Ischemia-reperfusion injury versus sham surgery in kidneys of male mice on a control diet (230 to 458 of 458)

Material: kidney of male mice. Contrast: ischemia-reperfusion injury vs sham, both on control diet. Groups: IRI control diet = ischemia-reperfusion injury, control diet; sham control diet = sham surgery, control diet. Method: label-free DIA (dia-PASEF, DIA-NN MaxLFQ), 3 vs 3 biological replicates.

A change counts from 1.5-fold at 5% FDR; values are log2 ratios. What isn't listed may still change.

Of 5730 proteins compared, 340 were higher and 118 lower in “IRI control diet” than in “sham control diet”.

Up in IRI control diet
SPARC (Sparc): +1.0, 3/3 agree; Vitamin D-binding protein (Gc): +1.0, 3/3 agree; cGMP-dependent 3',5'-cyclic phosphodiesterase (Pde2a): +1.0, 3/3 agree; (Lyso)-N-acylphosphatidylethanolamine lipase (Abhd4): +1.0, 3/3 agree; Solute carrier family 12 member 4 (Slc12a4): +1.0, 3/3 agree; Mitochondrial adenyl nucleotide antiporter SLC25A24 (Slc25a24): +1.0, 3/3 agree; Neurogenic locus notch homolog protein 1 (Notch1): +1.0, 3/3 agree; U3 small nucleolar RNA-associated protein 14 homolog A (Utp14a): +1.0, 3/3 agree; Epiplakin (Eppk1): +1.0, 3/3 agree; RNA-binding protein 45 (Rbm45): +1.0, 3/3 agree; Prothrombin (F2): +1.0, 3/3 agree; DNA-directed RNA polymerases I and III subunit RPAC1 (Polr1c): +1.0, 3/3 agree; Nucleolar RNA helicase 2 (Ddx21): +1.0, 3/3 agree; Very long chain fatty acid elongase 7 (Elovl7): +1.0, 3/3 agree; Trans-Golgi network integral membrane protein 1 (Tgoln1): +1.0, 3/3 agree; Integrin alpha-5 (Itga5): +1.0, 3/3 agree; Protein LTV1 homolog (Ltv1): +1.0, 3/3 agree; Complement component C8 gamma chain (C8g): +1.0, 3/3 agree; Large ribosomal subunit protein eL29 (Rpl29): +1.0, 3/3 agree.
Secreted phosphoprotein 24 (Spp2): +1.0, 3/3 agree; Aldose reductase-related protein 2 (Akr1b8): +1.0, 3/3 agree; Protein SDA1 homolog (Sdad1): +1.0, 3/3 agree; Patatin-like phospholipase domain-containing protein 2 (Pnpla2): +1.0, 3/3 agree; WD repeat-containing protein 46 (Wdr46): +1.0, 3/3 agree; Major vault protein (Mvp): +1.0, 3/3 agree; BTB/POZ domain-containing adapter for CUL3-mediated RhoA degradation protein 3 (Kctd10): +1.0, 3/3 agree; Monocyte differentiation antigen CD14 (Cd14): +0.9, 3/3 agree; Pescadillo homolog (Pes1): +0.9, 3/3 agree; Pre-rRNA-processing protein TSR1 homolog (Tsr1): +0.9, 3/3 agree; Importin subunit alpha-1 (Kpna2): +0.9, 3/3 agree; Ubiquitin-conjugating enzyme E2 R1 (Cdc34): +0.9, 3/3 agree; Polyunsaturated fatty acid lipoxygenase ALOX12 (Alox12): +0.9, 3/3 agree; Alpha-2-antiplasmin (Serpinf2): +0.9, 3/3 agree; RRP12-like protein (Rrp12): +0.9, 3/3 agree; Dual specificity protein phosphatase 22 (Dusp22): +0.9, 3/3 agree; DNA (cytosine-5)-methyltransferase 1 (Dnmt1): +0.9, 3/3 agree; U3 small nucleolar RNA-associated protein 4 homolog (Utp4): +0.9, 3/3 agree; DNA repair protein SWI5 homolog (Swi5): +0.9, 3/3 agree.
Thrombospondin-4 (Thbs4): +0.9, 3/3 agree; Reticulon-4 (Rtn4): +0.9, 3/3 agree; Guanine nucleotide-binding protein-like 3 (Gnl3): +0.9, 3/3 agree; Factor VII-activating protease (Habp2): +0.9, 3/3 agree; Protein AATF (Aatf): +0.9, 3/3 agree; Inter-alpha-trypsin inhibitor heavy chain H2 (Itih2): +0.9, 3/3 agree; Bystin (Bysl): +0.9, 3/3 agree; Serine protease inhibitor A3K (Serpina3k): +0.9, 3/3 agree; Pigment epithelium-derived factor (Serpinf1): +0.9, 3/3 agree; Adhesion G protein-coupled receptor E5 (Adgre5): +0.9, 3/3 agree; Transmembrane protein 43 (Tmem43): +0.9, 3/3 agree; Rhophilin-2 (Rhpn2): +0.9, 3/3 agree; Spastin (Spast): +0.9, 3/3 agree; Integrin beta-2 (Itgb2): +0.9, 3/3 agree; Msx2-interacting protein (Spen): +0.9, 3/3 agree; Sulfhydryl oxidase 2 (Qsox2): +0.9, 3/3 agree; Alpha-1-antitrypsin 1-5 (Serpina1e): +0.9, 3/3 agree; Erythroid differentiation-related factor 1 (Edrf1): +0.9, 3/3 agree; Importin-7 (Ipo7): +0.9, 3/3 agree.
Procollagen C-endopeptidase enhancer 1 (Pcolce): +0.9, 3/3 agree; TGF-beta receptor type-1 (Tgfbr1): +0.9, 3/3 agree; Deoxyhypusine hydroxylase (Dohh): +0.9, 3/3 agree; Histidine-rich glycoprotein (Hrg): +0.8, 3/3 agree; Paired box protein Pax-8 (Pax8): +0.8, 3/3 agree; Beta-2-glycoprotein 1 (Apoh): +0.8, 3/3 agree; Tyrosine-protein phosphatase non-receptor type 12 (Ptpn12): +0.8, 3/3 agree; Integrin beta-4 (Itgb4): +0.8, 3/3 agree; Xanthine dehydrogenase/oxidase (Xdh): +0.8, 3/3 agree; Protein FAM177A1 (Fam177a1): +0.8, 3/3 agree; Alpha-1-antitrypsin 1-4 (Serpina1d): +0.8, 3/3 agree; IgE-binding protein (Iap): +0.8, 3/3 agree; Serine incorporator 3 (Serinc3): +0.8, 3/3 agree; Adenomatous polyposis coli protein (Apc): +0.8, 3/3 agree; TP53-regulated inhibitor of apoptosis 1 (Triap1): +0.8, 3/3 agree; Fibronectin (Fn1): +0.8, 3/3 agree; Integrin beta-6 (Itgb6): +0.8, 3/3 agree; PITH domain-containing protein 1 (Pithd1): +0.8, 3/3 agree; Formin-1 (Fmn1): +0.8, 3/3 agree.
RING finger protein 11 (Rnf11): +0.8, 3/3 agree; Tubulin beta-6 chain (Tubb6): +0.8, 3/3 agree; Serine/threonine-protein phosphatase 2A 65 kDa regulatory subunit A beta isoform (Ppp2r1b): +0.8, 3/3 agree; Arf-GAP with Rho-GAP domain, ANK repeat and PH domain-containing protein 1 (Arap1): +0.8, 3/3 agree; Methionine-R-sulfoxide reductase B3, mitochondrial (Msrb3): +0.8, 3/3 agree; Calmodulin-regulated spectrin-associated protein 2 (Camsap2): +0.8, 3/3 agree; Astrocytic phosphoprotein PEA-15 (Pea15): +0.8, 3/3 agree; Complement factor H (Cfh): +0.8, 3/3 agree; Protein FAM83H (Fam83h): +0.8, 3/3 agree; DNA repair endonuclease XPF (Ercc4): +0.8, 3/3 agree; Delta-1-pyrroline-5-carboxylate synthase (Aldh18a1): +0.8, 3/3 agree; Nucleolar protein 11 (Nol11): +0.8, 3/3 agree; Ribosome biogenesis protein WDR12 (Wdr12): +0.8, 3/3 agree; Small ribosomal subunit protein uS2m (Mrps2): +0.8, 3/3 agree; Platelet-derived growth factor receptor beta (Pdgfrb): +0.8, 3/3 agree; Membrane progestin receptor gamma (Paqr5): +0.8, 3/3 agree; Monofunctional C1-tetrahydrofolate synthase, mitochondrial (Mthfd1l): +0.8, 3/3 agree; Annexin A3 (Anxa3): +0.8, 3/3 agree; Procollagen-lysine,2-oxoglutarate 5-dioxygenase 2 (Plod2): +0.8, 3/3 agree.
EF-hand domain-containing protein D2 (Efhd2): +0.8, 3/3 agree; Plectin (Plec): +0.8, 3/3 agree; Protein RRP5 homolog (Pdcd11): +0.8, 3/3 agree; SH3 domain-binding protein 4 (Sh3bp4): +0.8, 3/3 agree; Proliferating cell nuclear antigen (Pcna): +0.8, 3/3 agree; Transcription factor MafK (Mafk): +0.8, 3/3 agree; Breast cancer anti-estrogen resistance protein 1 (Bcar1): +0.8, 3/3 agree; Phospholipid scramblase 1 (Plscr1): +0.8, 3/3 agree; Putative pre-mRNA-splicing factor ATP-dependent RNA helicase DHX32 (Dhx32): +0.8, 3/3 agree; WD repeat-containing protein 43 (Wdr43): +0.8, 3/3 agree; F-box only protein 6 (Fbxo6): +0.7, 3/3 agree; Multifunctional protein CAD (Cad): +0.7, 3/3 agree; Inhibitor of carbonic anhydrase (Inhca): +0.7, 3/3 agree; Annexin A1 (Anxa1): +0.7, 3/3 agree; Protein yippee-like 5 (Ypel5): +0.7, 3/3 agree; GDH/6PGL endoplasmic bifunctional protein (H6pd): +0.7, 3/3 agree; DNA-directed RNA polymerase I subunit RPA43 (Polr1f): +0.7, 3/3 agree; Fractalkine (Cx3cl1): +0.7, 3/3 agree; Steryl-sulfatase (Sts): +0.7, 3/3 agree.
N-terminal Xaa-Pro-Lys N-methyltransferase 1 (Ntmt1): +0.7, 3/3 agree; Transthyretin (Ttr): +0.7, 3/3 agree; Multifunctional methyltransferase subunit TRM112-like protein (Trmt112): +0.7, 3/3 agree; Tumor-associated calcium signal transducer 2 (Tacstd2): +0.7, 3/3 agree; FYVE, RhoGEF and PH domain-containing protein 3 (Fgd3): +0.7, 3/3 agree; BAG family molecular chaperone regulator 3 (Bag3): +0.7, 3/3 agree; Interferon gamma receptor 1 (Ifngr1): +0.7, 3/3 agree; WD repeat-containing protein 74 (Wdr74): +0.7, 3/3 agree; Translationally-controlled tumor protein (Tpt1): +0.7, 3/3 agree; Complement component C1q receptor (Cd93): +0.7, 3/3 agree; RNA cytosine C(5)-methyltransferase NSUN2 (Nsun2): +0.7, 3/3 agree; Guanylate cyclase activator 2B (Guca2b): +0.7, 3/3 agree; RNA-binding protein NOB1 (Nob1): +0.7, 3/3 agree; Multifunctional procollagen lysine hydroxylase and glycosyltransferase LH3 (Plod3): +0.7, 3/3 agree; Transducin beta-like protein 3 (Tbl3): +0.7, 3/3 agree; Protein farnesyltransferase subunit beta (Fntb): +0.7, 3/3 agree; TBC1 domain family member 15 (Tbc1d15): +0.7, 3/3 agree; RNA 3'-terminal phosphate cyclase-like protein (Rcl1): +0.7, 3/3 agree; Complement factor D (Cfd): +0.7, 3/3 agree.
Probable phospholipid-transporting ATPase IIA (Atp9a): +0.7, 3/3 agree; Mitogen-activated protein kinase kinase kinase 2 (Map3k2): +0.7, 3/3 agree; Ribosome biogenesis protein BOP1 (Bop1): +0.7, 3/3 agree; 28S rRNA (cytosine-C(5))-methyltransferase (Nop2): +0.7, 3/3 agree; Ribosome quality control complex subunit TCF25 (Tcf25): +0.7, 3/3 agree; Thioredoxin domain-containing protein 9 (Txndc9): +0.7, 3/3 agree; Serotransferrin (Tf): +0.7, 3/3 agree; 5'-nucleotidase domain-containing protein 3 (Nt5dc3): +0.7, 3/3 agree; Cyclin-dependent kinase 6 (Cdk6): +0.7, 3/3 agree; Nuclear factor NF-kappa-B p100 subunit (Nfkb2): +0.7, 3/3 agree; Serine/threonine-protein kinase RIO3 (Riok3): +0.7, 3/3 agree; Sodium-coupled neutral amino acid transporter 3 (Slc38a3): +0.7, 3/3 agree; Nuclear receptor 2C2-associated protein (Nr2c2ap): +0.7, 3/3 agree; Inosine-5'-monophosphate dehydrogenase 2 (Impdh2): +0.7, 3/3 agree; Motile sperm domain-containing protein 2 (Mospd2): +0.7, 3/3 agree; tRNA (adenine(58)-N(1))-methyltransferase catalytic subunit TRMT61A (Trmt61a): +0.7, 3/3 agree; Transmembrane and coiled-coil domain protein 3 (Tmcc3): +0.7, 3/3 agree; CTTNBP2 N-terminal-like protein (Cttnbp2nl): +0.7, 3/3 agree; Dimethyladenosine transferase (Dimt1): +0.7, 3/3 agree.
Lactadherin (Mfge8): +0.7, 3/3 agree; Procollagen-lysine,2-oxoglutarate 5-dioxygenase 1 (Plod1): +0.7, 3/3 agree; Nucleosome assembly protein 1-like 1 (Nap1l1): +0.7, 3/3 agree; Ribosomal oxygenase 2 (Riox2): +0.7, 3/3 agree; Cytoplasmic 60S subunit biogenesis factor ZNF622 (Znf622): +0.7, 3/3 agree; Transmembrane protein 87B (Tmem87b): +0.7, 3/3 agree; Growth factor receptor-bound protein 10 (Grb10): +0.7, 3/3 agree; Serine palmitoyltransferase 2 (Sptlc2): +0.7, 3/3 agree; Cathepsin D (Ctsd): +0.7, 3/3 agree; Gem-associated protein 5 (Gemin5): +0.7, 3/3 agree; Coagulation factor IX (F9): +0.7, 3/3 agree; Protein flightless-1 homolog (Flii): +0.7, 3/3 agree; Squalene synthase (Fdft1): +0.7, 3/3 agree; Procollagen galactosyltransferase 1 (Colgalt1): +0.7, 3/3 agree; mRNA decay activator protein ZFP36L2 (Zfp36l2): +0.7, 3/3 agree; Ubiquitin-like protein 7 (Ubl7): +0.7, 3/3 agree; Nucleolar complex protein 2 homolog (Noc2l): +0.7, 3/3 agree; SHC-transforming protein 1 (Shc1): +0.7, 3/3 agree; Serine/threonine-protein phosphatase PGAM5, mitochondrial (Pgam5): +0.7, 3/3 agree.
Spermidine synthase (Srm): +0.6, 3/3 agree; Gamma-aminobutyric acid receptor-associated protein (Gabarap): +0.6, 3/3 agree; Sorting nexin-13 (Snx13): +0.6, 3/3 agree; Solute carrier organic anion transporter family member 2A1 (Slco2a1): +0.6, 3/3 agree; Plasma protease C1 inhibitor (Serping1): +0.6, 3/3 agree; Myb-binding protein 1A (Mybbp1a): +0.6, 3/3 agree; Complement component C8 beta chain (C8b): +0.6, 3/3 agree; UDP-glucose 4-epimerase (Gale): +0.6, 3/3 agree; FERM domain-containing protein 4B (Frmd4b): +0.6, 3/3 agree; Large ribosomal subunit protein uL30 (Rpl7): +0.6, 3/3 agree; YTH domain-containing family protein 2 (Ythdf2): +0.6, 3/3 agree; Large ribosomal subunit protein eL14 (Rpl14): +0.6, 3/3 agree; Thioredoxin domain-containing protein 12 (Txndc12): +0.6, 3/3 agree; Coagulation factor XII (F12): +0.6, 3/3 agree; Retinoic acid receptor responder protein 2 (Rarres2): +0.6, 3/3 agree; DNA replication licensing factor MCM5 (Mcm5): +0.6, 3/3 agree; Tyrosine-protein phosphatase non-receptor type 23 (Ptpn23): +0.6, 3/3 agree; PEST proteolytic signal-containing nuclear protein (Pcnp): +0.6, 3/3 agree; Rho-related GTP-binding protein RhoB (Rhob): +0.6, 3/3 agree.
Y-box-binding protein 3 (Ybx3): +0.6, 3/3 agree; mRNA turnover protein 4 homolog (Mrto4): +0.6, 3/3 agree; BAR/IMD domain-containing adapter protein 2-like 1 (Baiap2l1): +0.6, 3/3 agree; Complement component C9 (C9): +0.6, 3/3 agree; Small ribosomal subunit protein uS4 (Rps9): +0.6, 3/3 agree; Myoferlin (Myof): +0.6, 3/3 agree; Centrin-3 (Cetn3): +0.6, 3/3 agree; Retinol dehydrogenase 11 (Rdh11): +0.6, 3/3 agree; Nucleolar complex protein 4 homolog (Noc4l): +0.6, 3/3 agree; E3 ubiquitin-protein ligase CBL (Cbl): +0.6, 3/3 agree; Serine/threonine-protein kinase WNK4 (Wnk4): +0.6, 3/3 agree; Filamin A-interacting protein 1-like (Filip1l): +0.6, 3/3 agree; Apolipoprotein B-100 (Apob): +0.6, 3/3 agree; Complement C4-B (C4b): +0.6, 3/3 agree; DNA-directed RNA polymerases I, II, and III subunit RPABC3 (Polr2h): +0.6, 3/3 agree; Protein S100-A10 (S100a10): +0.6, 3/3 agree; RNA-binding protein with multiple splicing (Rbpms): +0.6, 3/3 agree; ATP-dependent translocase ABCB1 (Abcb1a): +0.6, 3/3 agree; Transferrin receptor protein 1 (Tfrc): +0.6, 3/3 agree.
Probable RNA/DNA demethylase ALKBH6 (Alkbh6): +0.6, 3/3 agree; Coagulation factor X (F10): +0.6, 3/3 agree; Signal transducer and activator of transcription 3 (Stat3): +0.6, 3/3 agree; Glutaredoxin-related protein 5, mitochondrial (Glrx5): +0.6, 3/3 agree; Serine protease HTRA1 (Htra1): +0.6, 3/3 agree; Mitochondrial adenyl nucleotide antiporter SLC25A25 (Slc25a25): +0.6, 3/3 agree; RNA-binding protein 28 (Rbm28): +0.6, 3/3 agree; Protein S100-A13 (S100a13): +0.6, 3/3 agree; ATP-dependent RNA helicase DDX3Y (Ddx3y): +0.6, 3/3 agree.

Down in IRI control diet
Solute carrier family 13 member 2 (Slc13a2): -0.6, 3/3 agree; Dehydrogenase/reductase SDR family member 6 (Bdh2): -0.6, 3/3 agree; Cysteine sulfinic acid decarboxylase (Csad): -0.6, 3/3 agree; Leucine zipper putative tumor suppressor 3 (Lzts3): -0.6, 3/3 agree; Kynurenine formamidase (Afmid): -0.6, 3/3 agree; Ileal sodium/bile acid cotransporter (Slc10a2): -0.6, 3/3 agree; Parkinson disease protein 7 homolog (Park7): -0.6, 3/3 agree; Pleckstrin homology domain-containing family A member 6 (Plekha6): -0.6, 3/3 agree; Secernin-3 (Scrn3): -0.6, 3/3 agree.
Collagen alpha-1(I) chain (Col1a1): -0.6, 3/3 agree; Dual specificity mitogen-activated protein kinase kinase 6 (Map2k6): -0.6, 3/3 agree.